Ceramide synthase 5 (Cers5) in Rattus norvegicus

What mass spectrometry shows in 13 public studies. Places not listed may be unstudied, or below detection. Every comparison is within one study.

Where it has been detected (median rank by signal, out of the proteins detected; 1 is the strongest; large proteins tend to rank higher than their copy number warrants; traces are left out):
• cultured neuronal cells  #1800 of 6300 (1 study)
• INS-1E cells  #2300 of 10000 (1 study)
• INS-1 cells  #1900 of 5000 (1 study)
• bone marrow mesenchymal stromal cells  #2600 of 7300 (1 study)
• PC12 cells  #1900 of 3600 (1 study)
• NR8383 cells  #2800 of 6000 (1 study)
• atrial cardiomyocytes  #2600 of 4400 (1 study)
• cardiomyocytes  #3200 of 5500 (1 study)
• neurointermediate lobe of pituitary  #4600 of 7000 (1 study)
• glomerulus  #4300 of 6200 (1 study)

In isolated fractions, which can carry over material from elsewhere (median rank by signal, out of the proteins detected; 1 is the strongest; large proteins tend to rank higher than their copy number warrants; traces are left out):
• L6 myoblasts, membranes  #430 of 6200 (1 study)
• INS-1E cells, membranes  #1100 of 9300 (1 study)

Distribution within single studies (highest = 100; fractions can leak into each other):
• fractions of INS-1E cells: membranes 100, whole 40, nucleus 16

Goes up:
• Tbx18 transduction vs GFP transduction [neonatal rat ventricular myocytes in culture]: 1.6-fold (n=5)

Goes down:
• 3 days of differentiation vs undifferentiated myoblasts [membrane-enriched fraction of rat L6 myoblast cell line differentiated into myotubes]: 1.6-fold (n=3)
• 7-day myotubes vs undifferentiated myoblasts [membrane-enriched fraction of rat L6 myoblast cell line differentiated into myotubes]: 2.9-fold (n=3)

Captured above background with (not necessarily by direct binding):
• UV crosslinking vs no UV, after pacSph labelling [streptavidin pull-downs of pacSph-labelled sphingolipid-protein complexes from Sgpl1-knockout rat Ins1E cells]: 3.6-fold (n=4, technical repeats)

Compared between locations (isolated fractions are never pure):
• membrane fraction vs total lysate [Rattus norvegicus INS-1E cells]: 2-fold higher (n=3)
• nucleus vs total lysate [Rattus norvegicus INS-1E cells]: 2.5-fold lower (n=3)